Drosophila melanogaster Strip – AT25231p

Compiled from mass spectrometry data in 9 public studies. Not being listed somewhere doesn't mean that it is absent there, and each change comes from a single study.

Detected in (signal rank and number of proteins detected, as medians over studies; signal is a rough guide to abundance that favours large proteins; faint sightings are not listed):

S2R+ cells	#1200 of 4200 (1 study)
testis	#2300 of 5700 (1 study)
head	#2600 of 5300 (3 studies, 2400 to 3300)
prepupa	#3000 of 6900 (1 study)
larva	#3400 of 5000 (1 study)

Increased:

indirect flight muscles of adult Drosophila melanogaster; salm knockdown vs wild type: 2.3-fold (n=2)

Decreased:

whole third instar Drosophila melanogaster larvae; heterozygous dilp1 mutation vs mtDNA mutator alone: 1.5-fold (n=4)

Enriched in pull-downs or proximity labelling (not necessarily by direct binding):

anti-GFP pull-downs from Drosophila S2 cells vs anti-GFP pull-downs from Drosophila S2 cells expressing GFP; detour:GFP pull-down vs GFP alone: quantified only in detour:GFP (n=3)

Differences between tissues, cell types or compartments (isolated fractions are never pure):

Drosophila melanogaster; jump muscle vs flight muscle: 2.8-fold higher (n=2)